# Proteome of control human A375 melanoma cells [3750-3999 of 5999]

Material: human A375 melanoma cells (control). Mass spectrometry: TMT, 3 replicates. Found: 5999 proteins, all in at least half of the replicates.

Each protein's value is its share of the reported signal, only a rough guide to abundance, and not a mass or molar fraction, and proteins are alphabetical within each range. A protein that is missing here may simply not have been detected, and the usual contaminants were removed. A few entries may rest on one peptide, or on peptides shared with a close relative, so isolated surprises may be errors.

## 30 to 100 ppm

A0A1U9X8J2 Superkiller complex protein 2
A8K099 cDNA FLJ77959, highly similar to Homo sapiens protein kinase, cAMP-dependent, regulatory, type I, beta (PRKAR1B), mRNA
A8K0B9 rRNA adenine N(6)-methyltransferase
A8K3N2 Mediator of RNA polymerase II transcription subunit 6
A8K5C2 MTOR-associated protein MEAK7
A8K610 cDNA FLJ76619
A8K7F7 cDNA FLJ76913, highly similar to Homo sapiens F-box protein 7 (FBXO7), mRNA
A8K9V9 cDNA FLJ76064
A8KAH1 Phosphatidylserine synthase
ABI1
ADAM9
ADISSP
AFAP1
AFG2B
AFTPH
AGO2
AGO3
AGRN
ALG5
AMFR
ANKRD61
ANXA6
APOBEC3F
APPL1
ATG101
ATG16L1
ATPAF2
B0I1S0 Cytoplasmic dynein 2 heavy chain 1
B0S7P4 28S ribosomal protein S18b, mitochondrial
B2R6X8 cDNA, FLJ93169, highly similar to Homo sapiens GPAA1P anchor attachment protein 1 homolog (yeast) (GPAA1), mRNA
B2R9C5 cDNA, FLJ94330
B2RDE0 Propionyl-CoA carboxylase alpha chain, mitochondrial
B3KY43 cDNA FLJ46798 fis, clone TRACH3031660, highly similar to cAMP-dependent protein kinase type II-beta regulatory subunit
B4DDV2 cDNA FLJ53465, highly similar to Probable protein-cysteineN-palmitoyltransferase porcupine
B4DE20 cDNA FLJ57256, highly similar to Plexin-A1
B4DGP7 Nucleolar protein 12
B4DIZ6 cDNA FLJ57941, highly similar to Nucleoside diphosphate-linked moiety X motif16
B4DJ85 cDNA FLJ60587, highly similar to Glomulin
B4DNU0 General transcription factor IIH subunit 4
B4DVR4 cDNA FLJ60912, highly similar to Vinexin
B4E0V7 cDNA FLJ51709, highly similar to Myotubularin-related protein 9
B4E1V6 cDNA FLJ54235, highly similar to Ceroid-lipofuscinosis neuronal protein 5
B4E2B5 MICOS complex subunit MIC60
B7Z3K1 cDNA FLJ51973
B7Z6G7 tryptophan--tRNA ligase
B7ZAT0 cDNA, FLJ79294, highly similar to Melanoma antigen preferentially expressed in tumors
B7ZB80 cDNA, FLJ79444, highly similar to 2-oxoisovalerate dehydrogenase subunit beta, mitochondrial
BIN3
BORCS6
BRD9
C13orf1
CADM1
CARNS1
CCDC85B
CDCA8
CDK12
CDK5RAP2
CEP131
CHEK1
CHRAC1
CLEC16A
CNOT11
CNOT4
COG1
COG5
COMMD6
COMMD9
COX11
COX2
COX7B
CPEB4
CPSF4
CROT
CT45A10
CTAG1A
CTDNEP1
CYTH1
DAD1
DAPK3
DDA1
DDI2
DEGS1
DHRS7B
DKFZp686K18126
DKFZp686P18130
DPH2
DYRK1A
EMC3
EML3
ERVK3-1
EXT2
FHL1
FHL2
FHL3
FLJ20643
FNTA
FUCA1
FUT8
GLA
GOLGA7
GOPC
GPHN
GPR177
hCG_2001986
hCG_2039447
HIKESHI
HLA-C
HMCES
HSD17B7
HUS1
INADL
INTS10
INTS5
IPO11
IQSEC1
ITGAE
JAM3
KCTD10
KIF21A
LAMTOR3
LEO1
LOC93343
LRP1B
LRSAM1
MAP1A
MED13
MED18
MED25
METTL16
METTL17
MGC20255
MICOS10
MIGA1
MOCS2
MPRIP
MRC2
MRM1
MRPL4
MSMO1
MTERF3
MTHFS
MTIF2
MTX3
MVK
MYD88
NAT11
NHP2
NIPSNAP2
NIPSNAP3A
NLRX1
NSMCE4A
NSUN4
NT5DC2
NUB1
NUDCD2
NUDT2
NUDT4
NUP58
O95101 Cytochrome c oxidase subunit
OAS2
ODR4
OSBPL11
OSTC
PACS1
PCF11
PKP3
PLA2G15
PLPP2
PLXND1
POLE3
PPP1CC
PRORP
PTMAP7
PUM2
PXDN
Q2VIN3 RBM1
Q53G08 GINS complex subunit 2
Q6ZMU0 Delta-aminolevulinic acid dehydratase
Q99557 NF-IL6
Q9Y6G0 RNA-binding protein
RAB20
RAB5B
RAPGEF6
RASA3
REXO4
RFX5
RHOT1
RIOX1
RMDN2
RPP40
RRAS
RTKN
SCLY
SDHC
SFRS4
SH3GLB2
SHFL
SHTN1
SIL1
SLC25A20
SLX9
SMG1
SNF8
SPAST
SPG7
SPINDOC
STAMBPL1
STARD13
STING1
STX6
SUPT7L
SYNGR2
SYS1
TAF5
TDO2
TFE3
TIMP1
TJAP1
TMCO1
TMEM192
TMEM209
TMEM30A
TMSB4X
TNFAIP2
TOLLIP
TPM4
TRAPPC2L
TREX1
TRMT61A
TSR3
TTI2
TXNIP
TXNRD2
UBE2H
UNC119B
UPF2
UPF3B
UQCC
USP48
VSNL1
WASF2
WDR13
WDR4
WDR55
WDR81
WNK4
ZADH2
ZDHHC13
ZFYVE16
ZNG1B